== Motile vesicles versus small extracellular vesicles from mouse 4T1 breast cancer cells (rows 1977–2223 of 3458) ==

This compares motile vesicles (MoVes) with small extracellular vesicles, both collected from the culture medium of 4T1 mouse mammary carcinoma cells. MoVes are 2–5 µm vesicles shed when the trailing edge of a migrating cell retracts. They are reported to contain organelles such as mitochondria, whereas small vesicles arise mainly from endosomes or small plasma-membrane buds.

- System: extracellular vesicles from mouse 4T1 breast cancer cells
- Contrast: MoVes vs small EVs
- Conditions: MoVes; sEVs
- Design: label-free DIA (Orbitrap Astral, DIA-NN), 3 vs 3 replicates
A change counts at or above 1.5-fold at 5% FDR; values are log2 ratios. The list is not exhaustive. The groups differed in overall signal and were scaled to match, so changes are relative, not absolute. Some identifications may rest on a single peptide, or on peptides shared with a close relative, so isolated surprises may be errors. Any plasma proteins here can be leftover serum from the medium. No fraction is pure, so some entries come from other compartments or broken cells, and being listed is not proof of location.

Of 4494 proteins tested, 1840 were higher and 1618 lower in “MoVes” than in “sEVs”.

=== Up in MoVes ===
- Isyna1 (Inositol-3-phosphate synthase 1) [+2.6, 3/3 agree]
- Bace1 (Beta-secretase 1) [+2.6, 3/3 agree]
- Gpat3 (Glycerol-3-phosphate acyltransferase 3) [+2.6, 2/2 agree]
- Lcn2 (Neutrophil gelatinase-associated lipocalin) [+2.6, 3/3 agree]
- Atp6v0a2 (V-type proton ATPase 116 kDa subunit a 2) [+2.6, 3/3 agree]
- Nit1 (Deaminated glutathione amidase) [+2.6, 3/3 agree]
- Ldlr (Low-density lipoprotein receptor) [+2.6, 3/3 agree]
- Tgfb3 (Transforming growth factor beta-3 proprotein) [+2.6, 3/3 agree]
- Tmem205 (Transmembrane protein 205) [+2.6, 3/3 agree]
- Hsdl2 (Hydroxysteroid dehydrogenase-like protein 2) [+2.6, 3/3 agree]
- Slc35e1 (Solute carrier family 35 member E1) [+2.6, 2/2 agree]
- B3galt6 (Beta-1,3-galactosyltransferase 6) [+2.6, 3/3 agree]
- Gpr107 (Protein GPR107) [+2.6, 3/3 agree]
- Csgalnact2 (Chondroitin sulfate N-acetylgalactosaminyltransferase 2) [+2.6, 3/3 agree]
- Fkbp8 (Peptidyl-prolyl cis-trans isomerase FKBP8) [+2.6, 3/3 agree]
- Slc67a1 (Solute carrier family 22 member 18) [+2.6, 2/2 agree]
- Msra (Mitochondrial peptide methionine sulfoxide reductase) [+2.6, 3/3 agree]
- Dtd1 (D-aminoacyl-tRNA deacylase 1) [+2.6, 3/3 agree]
- Atp6v0a1 (V-type proton ATPase 116 kDa subunit a 1) [+2.6, 3/3 agree]
- Rdh11 (Retinol dehydrogenase 11) [+2.6, 3/3 agree]
- Vapb (Vesicle-associated membrane protein-associated protein B) [+2.6, 3/3 agree]
- Oxnad1 (Oxidoreductase NAD-binding domain-containing protein 1) [+2.6, 3/3 agree]
- Tacstd2 (Tumor-associated calcium signal transducer 2) [+2.6, 3/3 agree]
- Cyb561d2 (Transmembrane reductase CYB561D2) [+2.6, 3/3 agree]
- Krt8 (Keratin, type II cytoskeletal 8) [+2.6, 3/3 agree]
- Nme1 (Nucleoside diphosphate kinase A) [+2.6, 3/3 agree]
- Kif14 (Kinesin-like protein KIF14) [+2.6, 3/3 agree]
- B3gnt3 (N-acetyllactosaminide beta-1,3-N-acetylglucosaminyltransferase 3) [+2.6, 3/3 agree]
- Mrpl52 (Large ribosomal subunit protein mL52) [+2.6, 3/3 agree]
- Man1a2 (Mannosyl-oligosaccharide 1,2-alpha-mannosidase IB) [+2.6, 3/3 agree]
- Agpat4 (1-acyl-sn-glycerol-3-phosphate acyltransferase delta) [+2.6, 3/3 agree]
- Rnf13 (E3 ubiquitin-protein ligase RNF13) [+2.6, 3/3 agree]
- Sfxn2 (Sideroflexin-2) [+2.6, 3/3 agree]
- Gk (Glycerol kinase) [+2.6, 3/3 agree]
- Cmc1 (COX assembly mitochondrial protein homolog) [+2.6, 3/3 agree]
- Ada (Adenosine deaminase) [+2.6, 3/3 agree]
- Actbl2 (Beta-actin-like protein 2) [+2.5, 3/3 agree]
- Mipep (Mitochondrial intermediate peptidase) [+2.5, 3/3 agree]
- Sfn (14-3-3 protein sigma) [+2.5, 3/3 agree]
- Leprotl1 (Leptin receptor overlapping transcript-like 1) [+2.5, 3/3 agree]
- Sidt2 (SID1 transmembrane family member 2) [+2.5, 3/3 agree]
- Stom (Stomatin) [+2.5, 3/3 agree]
- Ptges2 (Prostaglandin E synthase 2) [+2.5, 3/3 agree]
- Npc1 (NPC intracellular cholesterol transporter 1) [+2.5, 3/3 agree]
- Fitm2 (Acyl-coenzyme A diphosphatase FITM2) [+2.5, 3/3 agree]
- Ggps1 (Geranylgeranyl pyrophosphate synthase) [+2.5, 3/3 agree]
- Clcn3 (H(+)/Cl(-) exchange transporter 3) [+2.5, 3/3 agree]
- Dsc2 (Desmocollin-2) [+2.5, 3/3 agree]
- Acad10 (Acyl-CoA dehydrogenase family member 10) [+2.5, 3/3 agree]
- Tmed3 (Transmembrane emp24 domain-containing protein 3) [+2.5, 3/3 agree]
- D2hgdh (D-2-hydroxyglutarate dehydrogenase, mitochondrial) [+2.5, 3/3 agree]
- Mgat1 (Alpha-1,3-mannosyl-glycoprotein 2-beta-N-acetylglucosaminyltransferase) [+2.5, 3/3 agree]
- Pepd (Xaa-Pro dipeptidase) [+2.5, 3/3 agree]
- Myo5b (Unconventional myosin-Vb) [+2.5, 3/3 agree]
- Lrrc8b (Volume-regulated anion channel subunit LRRC8B) [+2.5, 3/3 agree]
- Prdx5 (Peroxiredoxin-5, mitochondrial) [+2.5, 3/3 agree]
- Cd276 (CD276 antigen) [+2.5, 3/3 agree]
- Ift25 (Intraflagellar transport protein 25 homolog) [+2.5, 2/2 agree]
- Lpcat1 (Lysophosphatidylcholine acyltransferase 1) [+2.5, 3/3 agree]
- Znf512 (Zinc finger protein 512) [+2.5, 3/3 agree]
- Lyset (Lysosomal enzyme trafficking factor) [+2.5, 3/3 agree]
- Rdh13 (Retinol dehydrogenase 13) [+2.5, 3/3 agree]
- St6galnac4 (Alpha-N-acetyl-neuraminyl-2,3-beta-galactosyl-1,3-N-acetyl-galactosaminide alpha-2,6-sialyltransferase) [+2.5, 3/3 agree]
- Comtd1 (Catechol O-methyltransferase domain-containing protein 1) [+2.5, 3/3 agree]
- Dus2 (tRNA-dihydrouridine(20) synthase [NAD(P)+]-like) [+2.5, 3/3 agree]
- Cyb5a (Cytochrome b5) [+2.5, 3/3 agree]
- Man1b1 (Endoplasmic reticulum mannosyl-oligosaccharide 1,2-alpha-mannosidase) [+2.5, 3/3 agree]
- Dipk1b (Divergent protein kinase domain 1B) [+2.4, 3/3 agree]
- Bsg (Basigin) [+2.4, 3/3 agree]
- Ltbr (Tumor necrosis factor receptor superfamily member 3) [+2.4, 3/3 agree]
- Ap2s1 (AP-2 complex subunit sigma) [+2.4, 3/3 agree]
- Mpzl2 (Myelin protein zero-like protein 2) [+2.4, 3/3 agree]
- Smpdl3b (Acid sphingomyelinase-like phosphodiesterase 3b) [+2.4, 3/3 agree]
- Zdhhc6 (Palmitoyltransferase ZDHHC6) [+2.4, 3/3 agree]
- Aaas (Aladin) [+2.4, 3/3 agree]
- Ptgr3 (Prostaglandin reductase-3) [+2.4, 3/3 agree]
- Alad (Delta-aminolevulinic acid dehydratase) [+2.4, 3/3 agree]
- Sh3bgrl2 (SH3 domain-binding glutamic acid-rich-like protein 2) [+2.4, 3/3 agree]
- Sptan1 (Spectrin alpha chain, non-erythrocytic 1) [+2.4, 3/3 agree]
- Selenoi (Ethanolaminephosphotransferase 1) [+2.4, 3/3 agree]
- Cuta (Protein CutA) [+2.4, 3/3 agree]
- Dhrs13 (Dehydrogenase/reductase SDR family member 13) [+2.4, 3/3 agree]
- Krt7 (Keratin, type II cytoskeletal 7) [+2.4, 3/3 agree]
- Sqle (Squalene monooxygenase) [+2.4, 3/3 agree]
- Glod4 (Glyoxalase domain-containing protein 4) [+2.4, 3/3 agree]
- Mrps24 (Small ribosomal subunit protein uS3m) [+2.4, 3/3 agree]
- Micu1 (Calcium uptake protein 1, mitochondrial) [+2.4, 3/3 agree]
- Ovca2 (Esterase OVCA2) [+2.4, 3/3 agree]
- Slc9a1 (Sodium/hydrogen exchanger 1) [+2.4, 3/3 agree]
- Sema4b (Semaphorin-4B) [+2.4, 3/3 agree]
- Tmem106c (Transmembrane protein 106C) [+2.4, 3/3 agree]
- Pex11b (Peroxisomal membrane protein 11B) [+2.4, 3/3 agree]
- Blmh (Bleomycin hydrolase) [+2.4, 3/3 agree]
- Col4a2 (Collagen alpha-2(IV) chain) [+2.4, 3/3 agree]
- Tmem120a (Transmembrane protein 120A) [+2.4, 3/3 agree]
- Hspa13 (Heat shock 70 kDa protein 13) [+2.4, 3/3 agree]
- St6gal1 (Beta-galactoside alpha-2,6-sialyltransferase 1) [+2.4, 3/3 agree]
- Pxylp1 (2-phosphoxylose phosphatase 1) [+2.4, 3/3 agree]
- Acox2 (Peroxisomal acyl-coenzyme A oxidase 2) [+2.4, 3/3 agree]
- Galnt11 (Polypeptide N-acetylgalactosaminyltransferase 11) [+2.4, 3/3 agree]
- Abhd14a (Protein ABHD14A) [+2.4, 3/3 agree]
- Rb1cc1 (RB1-inducible coiled-coil protein 1) [+2.4, 3/3 agree]
- B3GNT2 (N-acetyllactosaminide beta-1,3-N-acetylglucosaminyltransferase 2) [+2.3, 3/3 agree]
- Aldh7a1 (Alpha-aminoadipic semialdehyde dehydrogenase) [+2.3, 3/3 agree]
- Prxl2a (Peroxiredoxin-like 2A) [+2.3, 3/3 agree]
- Myg1 (MYG1 exonuclease) [+2.3, 3/3 agree]
- Ephx1 (Epoxide hydrolase 1) [+2.3, 3/3 agree]
- Eif2ak3 (Eukaryotic translation initiation factor 2-alpha kinase 3) [+2.3, 3/3 agree]
- B4galt3 (Beta-1,4-galactosyltransferase 3) [+2.3, 3/3 agree]
- Slc35b2 (Adenosine 3'-phospho 5'-phosphosulfate transporter 1) [+2.3, 3/3 agree]
- Hyi (Putative hydroxypyruvate isomerase) [+2.3, 3/3 agree]
- Atp8b1 (Phospholipid-transporting ATPase IC) [+2.3, 3/3 agree]
- Slc30a7 (Zinc transporter 7) [+2.3, 3/3 agree]
- Fundc2 (FUN14 domain-containing protein 2) [+2.3, 3/3 agree]
- Chst14 (Carbohydrate sulfotransferase 14) [+2.3, 3/3 agree]
- Higd2a (HIG1 domain family member 2A) [+2.3, 2/2 agree]
- Gde1 (Glycerophosphodiester phosphodiesterase 1) [+2.3, 3/3 agree]
- Tmem167a (Protein kish-A) [+2.3, 3/3 agree]
- Odr4 (Protein odr-4 homolog) [+2.3, 3/3 agree]
- Retreg1 (Reticulophagy regulator 1) [+2.3, 3/3 agree]
- Gpa33 (Cell surface A33 antigen) [+2.3, 3/3 agree]
- Kdsr (3-ketodihydrosphingosine reductase) [+2.3, 3/3 agree]
- Timp2 (Metalloproteinase inhibitor 2) [+2.3, 3/3 agree]

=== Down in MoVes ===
- Rnf130 (E3 ubiquitin-protein ligase RNF130) [-1.6, 3/3 agree]
- Angptl2 (Angiopoietin-related protein 2) [-1.6, 3/3 agree]
- Tmem79 (Transmembrane protein 79) [-1.6, 3/3 agree]
- Bmpr1a (Bone morphogenetic protein receptor type-1A) [-1.6, 3/3 agree]
- Gna12 (Guanine nucleotide-binding protein subunit alpha-12) [-1.6, 2/2 agree]
- Ppp6r3 (Serine/threonine-protein phosphatase 6 regulatory subunit 3) [-1.6, 3/3 agree]
- Rap1b (Ras-related protein Rap-1b) [-1.6, 3/3 agree]
- Csnk1g3 (Casein kinase I isoform gamma-3) [-1.6, 3/3 agree]
- Cul5 (Cullin-5) [-1.6, 3/3 agree]
- Aip (AH receptor-interacting protein) [-1.5, 3/3 agree]
- Adcy3 (Adenylate cyclase type 3) [-1.5, 3/3 agree]
- Comt (Catechol O-methyltransferase) [-1.5, 3/3 agree]
- Dab2 (Disabled homolog 2) [-1.5, 3/3 agree]
- Nt5c3b (7-methylguanosine phosphate-specific 5'-nucleotidase) [-1.5, 3/3 agree]
- Hdlbp (Vigilin) [-1.5, 3/3 agree]
- Fmnl1 (Formin-like protein 1) [-1.5, 3/3 agree]
- Niban1 (Protein Niban 1) [-1.5, 3/3 agree]
- Klc1 (Kinesin light chain 1) [-1.5, 3/3 agree]
- Myo10 (Unconventional myosin-X) [-1.5, 3/3 agree]
- Ubtd1 (Ubiquitin domain-containing protein 1) [-1.5, 3/3 agree]
- Tmpo (Lamina-associated polypeptide 2, isoforms alpha/zeta) [-1.5, 3/3 agree]
- Has2 (Hyaluronan synthase 2) [-1.5, 3/3 agree]
- Phlda1 (Pleckstrin homology-like domain family A member 1) [-1.5, 3/3 agree]
- Nherf2 (Na(+)/H(+) exchange regulatory cofactor NHE-RF2) [-1.5, 3/3 agree]
- Slc44a4 (Choline transporter-like protein 4) [-1.5, 3/3 agree]
- Cpne1 (Copine-1) [-1.5, 3/3 agree]
- Ptpre (Receptor-type tyrosine-protein phosphatase epsilon) [-1.5, 3/3 agree]
- Vps35 (Vacuolar protein sorting-associated protein 35) [-1.5, 3/3 agree]
- Pak4 (Serine/threonine-protein kinase PAK 4) [-1.5, 3/3 agree]
- Cops6 (COP9 signalosome complex subunit 6) [-1.5, 3/3 agree]
- Tradd (Tumor necrosis factor receptor type 1-associated DEATH domain protein) [-1.5, 2/2 agree]
- Arhgef12 (Rho guanine nucleotide exchange factor 12) [-1.5, 3/3 agree]
- Rasa2 (Ras GTPase-activating protein 2) [-1.5, 3/3 agree]
- Chmp2a (Charged multivesicular body protein 2a) [-1.5, 3/3 agree]
- Tnik (Traf2 and NCK-interacting protein kinase) [-1.5, 2/2 agree]
- Ppp1r21 (Protein phosphatase 1 regulatory subunit 21) [-1.5, 2/2 agree]
- Stub1 (E3 ubiquitin-protein ligase CHIP) [-1.5, 3/3 agree]
- Ube2m (NEDD8-conjugating enzyme Ubc12) [-1.5, 3/3 agree]
- Uba1 (Ubiquitin-like modifier-activating enzyme 1) [-1.5, 3/3 agree]
- Itgb3 (Integrin beta-3) [-1.5, 3/3 agree]
- Xpo5 (Exportin-5) [-1.5, 2/2 agree]
- Rab12 (Ras-related protein Rab-12) [-1.5, 3/3 agree]
- Gja1 (Gap junction alpha-1 protein) [-1.5, 3/3 agree]
- Rps6ka3 (Ribosomal protein S6 kinase alpha-3) [-1.5, 3/3 agree]
- Fhl2 (Four and a half LIM domains protein 2) [-1.5, 3/3 agree]
- Chmp1a (Charged multivesicular body protein 1a) [-1.5, 3/3 agree]
- Sbf1 (Myotubularin-related protein 5) [-1.5, 2/2 agree]
- Inava (Innate immunity activator protein) [-1.5, 3/3 agree]
- Mtor (Serine/threonine-protein kinase mTOR) [-1.5, 3/3 agree]
- Ackr3 (Atypical chemokine receptor 3) [-1.5, 3/3 agree]
- Stat5b (Signal transducer and activator of transcription 5B) [-1.5, 3/3 agree]
- Rab27b (Ras-related protein Rab-27B) [-1.5, 3/3 agree]
- Hpcal1 (Hippocalcin-like protein 1) [-1.5, 3/3 agree]
- Flrt3 (Leucine-rich repeat transmembrane protein FLRT3) [-1.5, 3/3 agree]
- Prkag1 (5'-AMP-activated protein kinase subunit gamma-1) [-1.5, 3/3 agree]
- Usp43 (Ubiquitin carboxyl-terminal hydrolase 43) [-1.5, 3/3 agree]
- Cops2 (COP9 signalosome complex subunit 2) [-1.5, 3/3 agree]
- Trip13 (Pachytene checkpoint protein 2 homolog) [-1.5, 3/3 agree]
- Gpsm2 (G-protein-signaling modulator 2) [-1.5, 2/2 agree]
- Golph3 (Golgi phosphoprotein 3) [-1.5, 3/3 agree]
- Ddx1 (ATP-dependent RNA helicase DDX1) [-1.5, 3/3 agree]
- Pfas (Phosphoribosylformylglycinamidine synthase) [-1.5, 3/3 agree]
- Dnm2 (Dynamin-2) [-1.5, 3/3 agree]
- Mob2 (MOB kinase activator 2) [-1.5, 3/3 agree]
- Nckap1 (Nck-associated protein 1) [-1.5, 3/3 agree]
- Slc22a4 (Solute carrier family 22 member 4) [-1.5, 2/2 agree]
- Bag5 (BAG family molecular chaperone regulator 5) [-1.5, 3/3 agree]
- Phlda2 (Pleckstrin homology-like domain family A member 2) [-1.5, 3/3 agree]
- Naca (Nascent polypeptide-associated complex subunit alpha, muscle-specific form) [-1.5, 3/3 agree]
- Cask (Peripheral plasma membrane protein CASK) [-1.5, 3/3 agree]
- Trip12 (E3 ubiquitin-protein ligase TRIP12) [-1.5, 3/3 agree]
- Mpzl1 (Myelin protein zero-like protein 1) [-1.5, 3/3 agree]
- Snrpd1 (Small nuclear ribonucleoprotein Sm D1) [-1.5, 3/3 agree]
- Rab7a (Ras-related protein Rab-7a) [-1.5, 3/3 agree]
- Nup107 (Nuclear pore complex protein Nup107) [-1.5, 3/3 agree]
- Rab1a (Ras-related protein Rab-1A) [-1.5, 3/3 agree]
- Pkm (Pyruvate kinase PKM) [-1.4, 3/3 agree]
- Cltb (Clathrin light chain B) [-1.4, 3/3 agree]
- Ppp2r1a (Serine/threonine-protein phosphatase 2A 65 kDa regulatory subunit A alpha isoform) [-1.4, 3/3 agree]
- Cnbp (CCHC-type zinc finger nucleic acid binding protein) [-1.4, 3/3 agree]
- Arl5a (ADP-ribosylation factor-like protein 5A) [-1.4, 3/3 agree]
- Cd44 (CD44 antigen) [-1.4, 3/3 agree]
- Ptk2 (Focal adhesion kinase 1) [-1.4, 3/3 agree]
- Yes1 (Tyrosine-protein kinase Yes) [-1.4, 3/3 agree]
- Eif4a2 (Eukaryotic initiation factor 4A-II) [-1.4, 3/3 agree]
- Dapk3 (Death-associated protein kinase 3) [-1.4, 2/2 agree]
- Jak1 (Tyrosine-protein kinase JAK1) [-1.4, 3/3 agree]
- Ppfibp1 (Liprin-beta-1) [-1.4, 3/3 agree]
- Nup88 (Nuclear pore complex protein Nup88) [-1.4, 2/2 agree]
- Mapre2 (Microtubule-associated protein RP/EB family member 2) [-1.4, 2/2 agree]
- Septin8 (Septin-8) [-1.4, 3/3 agree]
- Elp2 (Elongator complex protein 2) [-1.4, 3/3 agree]
- Ap3d1 (AP-3 complex subunit delta-1) [-1.4, 3/3 agree]
- Uba3 (NEDD8-activating enzyme E1 catalytic subunit) [-1.4, 3/3 agree]
- Vamp5 (Vesicle-associated membrane protein 5) [-1.4, 3/3 agree]
- Arhgef1 (Rho guanine nucleotide exchange factor 1) [-1.4, 3/3 agree]
- Flii (Protein flightless-1 homolog) [-1.4, 3/3 agree]
- Fam91a1 (Protein FAM91A1) [-1.4, 3/3 agree]
- Zc3hav1 (Zinc finger CCCH-type antiviral protein 1) [-1.4, 3/3 agree]
- Arl1 (ADP-ribosylation factor-like protein 1) [-1.4, 3/3 agree]
- Pter (N-acetyltaurine hydrolase) [-1.4, 3/3 agree]
- Nudcd2 (NudC domain-containing protein 2) [-1.4, 2/2 agree]
- Csnk1g1 (Casein kinase I isoform gamma-1) [-1.4, 3/3 agree]
- Cdc42bpa (Serine/threonine-protein kinase MRCK alpha) [-1.4, 3/3 agree]
- Prkaa1 (5'-AMP-activated protein kinase catalytic subunit alpha-1) [-1.4, 3/3 agree]
- Cmas (N-acylneuraminate cytidylyltransferase) [-1.4, 2/2 agree]
- Nub1 (NEDD8 ultimate buster 1) [-1.4, 3/3 agree]
- Prmt5 (Protein arginine N-methyltransferase 5) [-1.4, 3/3 agree]
- Ephb3 (Ephrin type-B receptor 3) [-1.4, 3/3 agree]
- Susd6 (Sushi domain-containing protein 6) [-1.4, 2/2 agree]
- Mark3 (MAP/microtubule affinity-regulating kinase 3) [-1.4, 3/3 agree]
- Nampt (Nicotinamide phosphoribosyltransferase) [-1.4, 3/3 agree]
- Erh (Enhancer of rudimentary homolog) [-1.4, 3/3 agree]
- Slc6a8 (Sodium- and chloride-dependent creatine transporter 1) [-1.4, 3/3 agree]
- Nploc4 (Nuclear protein localization protein 4 homolog) [-1.4, 3/3 agree]
- Chka (Choline kinase alpha) [-1.4, 3/3 agree]
- Eef1a1 (Elongation factor 1-alpha 1) [-1.4, 3/3 agree]
- Phax (Phosphorylated adapter RNA export protein) [-1.4, 2/2 agree]
- Ptpn23 (Tyrosine-protein phosphatase non-receptor type 23) [-1.4, 3/3 agree]
- Aqp1 (Aquaporin-1) [-1.4, 3/3 agree]
- Krit1 (Krev interaction trapped protein 1) [-1.4, 3/3 agree]
- Eloc (Elongin-C) [-1.4, 3/3 agree]
- Rab2a (Ras-related protein Rab-2A) [-1.4, 3/3 agree]
- Nrp1 (Neuropilin-1) [-1.4, 3/3 agree]